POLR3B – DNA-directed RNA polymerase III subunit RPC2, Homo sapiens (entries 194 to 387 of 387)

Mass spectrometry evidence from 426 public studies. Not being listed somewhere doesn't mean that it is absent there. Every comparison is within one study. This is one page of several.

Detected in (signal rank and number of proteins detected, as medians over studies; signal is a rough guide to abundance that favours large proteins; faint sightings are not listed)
prefrontal cortex; rank 4400 of 8500 (1 study)
lentoid bodies; rank 4500 of 8700 (1 study)
MOLM-13 cells; rank 4200 of 7600 (2 studies, 4000 to 4300)
PC-3 cells; rank 4200 of 7600 (3 studies, 1200 to 5500)
MFM223 and MDA-MB-231 cells; rank 4000 of 6900 (1 study)
NCI-H2030 cells; rank 3800 of 6200 (1 study)
head and neck squamous cell carcinoma tumor; rank 4700 of 9200 (1 study)
skin tumor; rank 3900 of 6500 (1 study)
BLM cells; rank 4300 of 7700 (1 study)
pelvis; rank 3600 of 5400 (1 study)
KG-1 cells; rank 3800 of 6000 (1 study)
pericytes; rank 3900 of 6500 (1 study)
induced neurons; rank 4300 of 7600 (3 studies, 1700 to 4800)
A549-hACE2 cells; rank 4000 of 6700 (1 study)
ML-2 cells; rank 3700 of 5800 (1 study)
OVCAR-3 cells; rank 4600 of 8700 (2 studies, 3900 to 5300)
iPSC-derived endothelial cells; rank 4100 of 6700 (1 study)
SKOV3-IP1 cells; rank 3900 of 6300 (1 study)
PLB-985 cells; rank 3800 of 5900 (1 study)
LM3 cells; rank 3600 of 5300 (1 study)
pancreatic neuroendocrine neoplasm; rank 4100 of 7000 (1 study)
BE(2)-C cells; rank 4300 of 7400 (1 study)
OCI-AML5 cells; rank 3800 of 5900 (1 study)
SIG-M5 cells; rank 3800 of 5800 (1 study)
SK-N-BE(2) cells (Homo sapiens with Human alphaherpesvirus 3); rank 3700 of 5600 (1 study)
GP2d cells; rank 3900 of 6200 (1 study)
SD-1 cells; rank 3800 of 5700 (1 study)
LPS141 cells; rank 4500 of 8200 (1 study)
gastric cancer cell lines; rank 4400 of 7500 (1 study)
ME-1 cells; rank 3800 of 5800 (1 study)
pericytes (Homo sapiens with Severe acute respiratory syndrome coronavirus 2); rank 4100 of 6500 (1 study)
Panc 10.05 cells; rank 3700 of 5500 (1 study)
stem cell-derived cerebral organoids; rank 3800 of 5600 (1 study)
pericytes (Homo sapiens with Human immunodeficiency virus 1 with Severe acute respiratory syndrome coronavirus 2); rank 4100 of 6500 (1 study)
PANC-1 cells; rank 4700 of 8500 (2 studies, 4400 to 5000)
QBI-293 cells; rank 4200 of 7000 (1 study)
A431 cells; rank 4600 of 8000 (2 studies, 4300 to 4800)
iPSC-derived dopaminergic neurons; rank 4800 of 8800 (1 study)
PL-21 cells; rank 3900 of 5700 (1 study)
LM2 cells; rank 4400 of 7400 (1 study)
NB4 cells; rank 4000 of 6000 (1 study)
liver sinusoidal endothelial cells; rank 4300 of 6800 (1 study)
peripheral blood leukemia cells; rank 3900 of 5800 (1 study)
KM12 cells; rank 4200 of 6700 (1 study)
OCI-AML2 cells; rank 4100 of 6100 (1 study)
MCF7 and T47D cells; rank 4500 of 7400 (1 study)
hTERT RPE-1 cells; rank 4600 of 7800 (2 studies, 3400 to 5800)
EOL-1 cells; rank 4000 of 5900 (1 study)
mobilized peripheral blood CD34+ cells; rank 4800 of 8300 (1 study)
THP-1 cells; rank 4100 of 6000 (3 studies, 1700 to 4900)
colorectal cancer organoids; rank 4200 of 6300 (2 studies, 3900 to 4400)
SKM-1 cells; rank 4100 of 6000 (1 study)
breast tumor; rank 4300 of 6700 (1 study)
SK-MEL-2 cells; rank 4300 of 6600 (1 study)
TT cells; rank 4800 of 8100 (1 study)
placenta barrier model; rank 4400 of 7000 (1 study)
cervical squamous cell carcinoma cells; rank 4200 of 6300 (1 study)
HFFF2 cells; rank 4400 of 6700 (1 study)
neural progenitor cells; rank 4600 of 7500 (2 studies, 4500 to 4700)
cancer-associated fibroblasts; rank 4400 of 6700 (2 studies, 3900 to 4900)
LS174T cells; rank 4200 of 6000 (1 study)
DAOY cells; rank 4500 of 7000 (1 study)
iPSC-derived neuronal cells; rank 4700 of 7600 (1 study)
OCI-AML3 cells; rank 4200 of 6000 (1 study)
T47D cells; rank 4300 of 6200 (2 studies, 3800 to 4800)
cardiac organoids; rank 4400 of 6600 (1 study)
ovarian tumor; rank 4900 of 8100 (2 studies, 4100 to 5700)
WM239A cells; rank 4700 of 7200 (1 study)
Hep3B2.1-7 cells; rank 4500 of 6600 (1 study)
lung; rank 5200 of 8800 (1 study)
OV231 cells; rank 4700 of 7200 (1 study)
HUVEC; rank 5200 of 8900 (2 studies, 4800 to 5700)
H441 cells; rank 4900 of 7700 (2 studies, 4700 to 5200)
SNU-423 cells; rank 4600 of 6600 (1 study)
retinal pigment epithelium; rank 4800 of 7100 (1 study)
HMy2.C1R cells; rank 5000 of 7700 (1 study)
iPSC-derived neural cells; rank 5300 of 8300 (1 study)
A-498 cells; rank 5000 of 7400 (1 study)
COR-L24 cells; rank 5400 of 8500 (1 study)
NCI-H660 cells; rank 5700 of 9500 (1 study)
leukemic stem/progenitor cells; rank 5200 of 7800 (1 study)
cholangiocytes; rank 5200 of 7500 (1 study)
aortic endothelial cells; rank 5600 of 8600 (1 study)
colorectal tumor; rank 6200 of 10000 (1 study)
brain endothelial cells; rank 5700 of 8500 (1 study)
iPSC-derived neurons; rank 5700 of 8200 (2 studies, 5600 to 5700)
iPSC-derived macrophages; rank 6000 of 9100 (1 study)

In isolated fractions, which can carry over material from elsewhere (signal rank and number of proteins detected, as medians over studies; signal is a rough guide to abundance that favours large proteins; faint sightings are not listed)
brain microvascular endothelial cells, extracellular vesicles; rank 180 of 2900 (1 study)
PC-3 cells, extracellular vesicles; rank 570 of 3600 (1 study)
K562 cells, NP-40-soluble fraction; rank 920 of 5400 (1 study)
metastatic melanoma tissue, extracellular vesicles; rank 1200 of 6000 (1 study)
Huh7 cells, cytoplasm; rank 1500 of 5700 (1 study)

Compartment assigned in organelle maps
high-density nucleosol, including ribosome; HCC827 cells, MCF7 cells, NCI-H322 cells, U251 cells
proteasome; CFBE41o- cells, A549 cells
nucleus; NCI-H1975 cells, NCI-H2009 cells, NCI-H727 cells

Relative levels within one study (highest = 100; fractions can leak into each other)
induced pluripotent stem cells 100, embryoid bodies 81, foreskin fibroblasts 40
induced pluripotent stem cells 100, HT-29 cells 62, RKO cells 57
embryonic stem cells 100, embryoid bodies 71, foreskin fibroblasts 51
HEK293T cells 100, SK-N-AS cells 57, Jurkat cells 54, CAL-33 cells 49
stromal vascular fraction 100
HEK293T cells 100, HCT116 cells 58, U2OS cells 45, RPE1 cells 38
HepG2 cells 100, SNU-182 cells 58, PH5CH hepatocytes 52, Hep3B cells 49, down to SNU-387 cells 17
K562 cells 100, SK-MEL-2 cells 57, SK-MEL-147 cells 51, Jurkat cells 51, down to MCF7 cells 39
AsPC-1 cells 100, Panc 10.05 cells 39, MIA PaCa-2 cells 22, SW1990 cells 19, down to PANC-1 cells 14
HepG2 cells 100, PH5CM-LTb1 cells 62, SNU-182 cells 58, PH5CH cells 52, down to SNU-387 cells 17
MOLM-16 cells 100, K562 cells 91, NOMO-1 cells 50
fractions of HEK293T cells: whole 100, microsomes 93, REEP5-positive ER membrane vesicles 46
fractions of HEK293T cells: microsomes 100, whole 88, SEC61b-positive ER membrane vesicles 58

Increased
human A673 Ewing sarcoma cells with doxycycline-inducible EWSR1-FLI1 shRNA; doxycycline-induced EWSR1-FLI1 knockdown vs untreated: 1.6× (n=3)
surgically resected breast tissue from patients with triple-negative breast cancer; triple-negative breast tumor vs matched adjacent non-tumor tissue: 1.9× (n=9)
crude chromatin fraction of human HEK293 cells; heat shock vs control: 1.5× (n=3)
human induced pluripotent stem cells 201B7 vs human dermal fibroblasts HDF1388 in culture; iPSC 201B7 vs parental dermal fibroblasts: 6.2× (n=3)
human MIA PaCa-2 pancreatic cancer cells; hydroxychloroquine vs water control: quantified only in HCQ (n=3)
hSYN1::dTomato-positive cells FACS-sorted from telencephalic organoids grown from human H9 dual reporter stem cells; day 120 vs day 40 in hSYN1::dTomato+ neurons: 1.5× (n=3)
in vitro differentiated human SGBS adipocytes; rosiglitazone vs DMSO (8 days): 1.6× (n=3)
tissue-engineered human veins; reconditioning with whole blood vs decellularized: 1.7× (n=15)
human WaGa Merkel cell carcinoma cells; TA shRNA knockdown vs no knockdown, both with doxycycline for 9 days: 1.5× (n=3)

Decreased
human 22Rv1 prostate cancer cells; PeS-9 (4 µM, 48 h) vs DMSO vehicle: 2.7× (n=3)
human cerebral organoids derived from stem cells; day 43 vs day 0 of differentiation: 1.6× (n=4)
human cerebral organoids derived from stem cells; day 70 vs day 0 of differentiation: 2× (n=4)
human cerebral organoids derived from stem cells; day 120 vs day 0 of differentiation: 2× (n=4)
10-week cortical organoids differentiated from human induced pluripotent stem cells vs human induced pluripotent stem cells (UCLiOO017-A-1 line); cortical organoids (IDMA medium) vs undifferentiated iPSCs: 7× (n=3)
10-week cortical organoids differentiated from human induced pluripotent stem cells vs human induced pluripotent stem cells (UCLiOO017-A-1 line); cortical organoids (BrainPhys medium) vs undifferentiated iPSCs: 17× (n=3)
cultured human cells; covalent PIN1 inhibitor CL41 vs DMSO: 1.3× (n=2)
embryoid bodies differentiated from human HS980 embryonic stem cells vs human HS980 embryonic stem cells; embryoid body differentiation vs undifferentiated stem cells: 1.4× (n=3)
patient-derived GNS166 glioma stem cells cultured as adherent neural stem cell cultures; 5 µM FRB56 vs untreated: 1.5× (n=4)
human GSC456 glioblastoma stem cells; YRDC knockdown vs control knockdown, both in high threonine medium: 1.4× (n=4)
human HCC827 lung adenocarcinoma cells; gefitinib-resistant HCC827/GR vs parental HCC827: 9.8× (n=3)
human HEK293 cells; COX6B1 knockout vs wild type: 1.7× (n=3)
human HEK293T cells; chronic heat stress 39 °C for 4 days vs 37 °C, wild type: 1.6× (n=3)
human HEK293T cells; chronic heat stress 39 °C for 4 days vs 37 °C, Hsp90α knockout: 1.5× (n=3)
human HL-60 clone 15 cells; sodium butyrate (0.5 mM, 5 days) vs undifferentiated: 1.8× (n=4)
human HL-60 clone 15 cells; sodium butyrate plus IL-5 (5 days) vs undifferentiated: 3× (n=4)
human HMC3 microglial cells; Torin2 (24 h) vs DMSO: 1.9× (n=3)
induced hepatocytes differentiated from human iPSCs in culture vs human induced pluripotent stem cells; induced hepatocytes vs iPSCs, both control: 2.6× (n=5)
H9 human embryonic stem cells differentiating into induced neurons by NGN2 induction; day 6 vs day 0 of neuronal differentiation: 1.3× (n=2)
H9 human embryonic stem cells differentiating into induced neurons by NGN2 induction; day 10 vs day 0 of neuronal differentiation: 1.4× (n=2)
H9 human embryonic stem cells differentiating into induced neurons by NGN2 induction; day 12 vs day 0 of neuronal differentiation: 1.4× (n=2)
human iPSC-derived cells carrying doxycycline-inducible NGN2, cultured feeder-free; day 7 of neuronal induction vs undifferentiated iPSCs: 1.8× (n=3)
human iPSC-derived cardiomyocytes; day 60 vs day 5 of maturation, cTnC D65A mutant: 2.4× (n=3)
human induced pluripotent stem cells differentiated into keratinocytes in culture; day 17 of differentiation vs day 0: 1.8× (n=5)
human KOLF2.1J iPSCs differentiated into neurons in culture; day 14 of neuronal differentiation vs undifferentiated iPSCs: 1.9× (n=5)
human NGN3-inducible iPSC-derived neurons (NGN3m line) differentiated in culture; day 5 vs day 3 of doxycycline-induced NGN3 differentiation: 1.5× (n=3)
human Ff-I01 iPSCs differentiated into hepatocyte-like cells in 2D culture; day 13 of differentiation vs day 0 iPSCs: 1.6× (n=3)
human Ff-I01 iPSCs differentiated into hepatocyte-like cells in 2D culture; day 17 of differentiation vs day 0 iPSCs: 2.5× (n=2)
human Ff-I01 iPSCs differentiated into hepatocyte-like cells in 2D culture; day 21 of differentiation vs day 0 iPSCs: 1.8× (n=3)
NP-40-soluble proteins of human K562 cells; heat shock (0 h recovery) vs mock shock: 1.3× (n=3)
NP-40-soluble proteins of human K562 cells; heat shock (1 h recovery) vs mock shock: 1.3× (n=3)
human LUHMES cells differentiated towards neurons in culture; day 15 of differentiation vs day 0, wild type: 2.4× (n=3)
human MCF7 breast cancer cells; long-term estrogen-deprived (LTED) vs parental, both serum-starved and unstimulated: 1.6× (n=3)
human MCF7 breast cancer cells; long-term estrogen deprivation vs parental regular medium: 1.5× (n=3)
human MDA-MB-231 breast cancer cells; palbociclib (7 days) vs DMSO, in serum-containing medium: 1.6× (n=2)
human MDA-MB-231 triple-negative breast cancer cells; radioresistant vs parental (radiosensitive): 1.5× (n=3)
human ReNcell neural stem cells differentiated into neurons; day 3 vs day 0 of neuronal induction, 2D culture: 1.5× (n=2)
human ReNcell neural stem cells differentiated into neurons; day 8 vs day 0 of neuronal induction, 2D culture: 1.8× (n=2)
human ReNcell neural stem cells differentiated into neurons; day 18 vs day 0 of neuronal induction, 2D culture: 1.8× (n=2)
human ReNcell neural stem cells differentiated into neurons; day 3 vs day 0 of neuronal induction, 3D culture: 1.3× (n=2)
primary human retinal endothelial cells; miR-143 mimic vs scrambled control miRNA: 1.6× (n=4)
PMA-differentiated human THP-1 macrophages vs human THP-1 cells; PMA-differentiated M0 macrophages vs undifferentiated THP-1 monocytes: 1.7× (n=3)
chromatin fraction of human U2OS cells; H2O2 (20 min) vs untreated: 2.1× (n=4)
chromatin fraction of human U2OS cells; H2O2 (60 min) vs untreated: 3.6× (n=4)
human WI-38 fibroblast cells; aging vs control: 1.6×

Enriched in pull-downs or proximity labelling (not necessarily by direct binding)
streptavidin pull-downs of biotinylated proteins from human cells with doxycycline-inducible TurboID fusions; RAF1 K375M-TurboID vs GFP-TurboID, both in full medium: 2.3× (n=3)
streptavidin pull-downs of biotinylated proteins from human cells with doxycycline-inducible TurboID fusions; RAF1 K375M-TurboID vs GFP-TurboID, both serum starved for 20 h: 2.2× (n=3)
streptavidin pull-downs of biotinylated proteins from human cells with doxycycline-inducible TurboID fusions; RAF1 K375M-TurboID vs GFP-TurboID, both amino acid starved for 30 min: 2.3× (n=3)
streptavidin pull-downs of biotinylated proteins from human cells with doxycycline-inducible TurboID fusions; RAF1 catalytic domain-TurboID vs GFP-TurboID, both in full medium: 2.8× (n=3); this study has 2 more such comparisons
streptavidin pull-downs of BioID-labelled proteins from human Flp-In T-REx 293 cells; PIH1D1 BioID vs EGFP BioID, with FBS: 2.7× (n=3)
streptavidin pull-downs of BioID-labelled proteins from human Flp-In T-REx 293 cells; UXT BioID vs EGFP BioID, with FBS: 11× (n=3)
streptavidin pull-downs of BioID-labelled proteins from human Flp-In T-REx 293 cells; UXT BioID vs EGFP BioID, starvation: 4.8× (n=3)
anti-IGF2BP3 or control IgG immunoprecipitates from human HCT116 cells; anti-IGF2BP3 pull-down vs control IgG, DMSO vehicle: 22× (n=3)
anti-IGF2BP3 or control IgG immunoprecipitates from human HCT116 cells; anti-IGF2BP3 pull-down vs control IgG, tunicamycin: 26× (n=3)
anti-IGF2BP3 or control IgG immunoprecipitates from human HCT116 cells; anti-IGF2BP3 pull-down with RNase wash vs control IgG, DMSO vehicle: 32× (n=3)
anti-Strep pull-downs from human HEK293 Flp-In T-REx cells inducibly expressing SH-tagged bait; SH-SZT2 pull-down (starved) vs SH-GFP pull-down: 25× (n=6)
anti-FLAG pull-downs from human HEK293 cells transfected with FLAG-tagged constructs; FLAG-POLR3B wild type pull-down vs empty FLAG vector, both with riluzole: 3500× (n=3)
anti-FLAG pull-downs from human HEK293 cells transfected with FLAG-tagged constructs; FLAG-POLR3B R103H pull-down vs empty FLAG vector, both with riluzole: 4200× (n=3)
anti-FLAG pull-downs from human HEK293 cells transfected with FLAG-tagged constructs; FLAG-POLR3B wild type pull-down vs empty FLAG vector, 11 h: 7900× (n=3)
anti-FLAG pull-downs from human HEK293 cells transfected with FLAG-tagged constructs; FLAG-POLR3B R103H pull-down vs empty FLAG vector, 11 h: 3800× (n=3)
streptavidin pull-downs from human 293T cells expressing TurboID; TurboID-FOXD1 pull-down vs TurboID alone: quantified only in FOXD1 bait (n=3)
streptavidin-bead pull-downs from human HEK293T cell lysate; nucleosome pull-down vs empty beads: 31× (n=3)
streptavidin-bead pull-downs from human HEK293T cell lysate; chromatosome (unmodified H1.2) pull-down vs empty beads: 17× (n=3)
streptavidin pull-downs of APEX2-labelled proteins from doxycycline-induced human HEK293T cells expressing APEX2 fusion constructs; wild-type TTP-APEX2 pull-down vs GFP-APEX2 control: 2.6× (n=3)
lysates of interferon-treated, differentiated HBV-replicating HepG2H1.3 cells, pulled down with streptavidin beads; double-stranded DNA oligomer 033 pull-down vs beads only: 140× (n=4)
RIME pull-downs from human OCI-Ly7 lymphoma cells; anti-BCOR pull-down vs rabbit IgG, DMSO-treated cells: quantified only in BCOR DMSO (n=4)
streptavidin pull-downs of biotinylated proteins from human RKO cells expressing TurboID-TRIM52 vs streptavidin pull-downs of biotinylated proteins from human RKO cells expressing TurboID-EGFP; TurboID-TRIM52 pull-down vs TurboID-EGFP pull-down, both untreated: quantified only in TRIM52 untreated (n=3)
nucleic acid affinity pull-downs from lysates of human THP-1 cells; double-stranded ISD vs single-stranded ISD DNA: 7.9× (n=3)
RIME chromatin pull-downs from human VCaP cells; SUMO2/3 pull-down vs IgG control pull-down, vehicle-treated: quantified only in SUMO DMSO vehicle (n=3)

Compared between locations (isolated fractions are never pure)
Homo sapiens; fibroblasts vs iPSCs: 2.5× lower (n=3)
Homo sapiens; foreskin fibroblasts vs H9 embryonic stem cells: 1.6× lower (n=3)
Homo sapiens; foreskin fibroblasts vs HS980 embryonic stem cells: 1.9× lower (n=3)
Homo sapiens; HepG2 cells vs PH5CH hepatocytes: 1.9× higher (n=3)
Homo sapiens; HT-29 cells vs iPSCs: 1.6× lower (n=3)
Homo sapiens; HUVECs vs iPSCs: 2.6× lower (n=3)
Homo sapiens; RKO cells vs iPSCs: 1.7× lower (n=3)
Homo sapiens; whole adipose tissue vs stromal vascular fraction: quantified only in Stromal vascular fraction (n=7)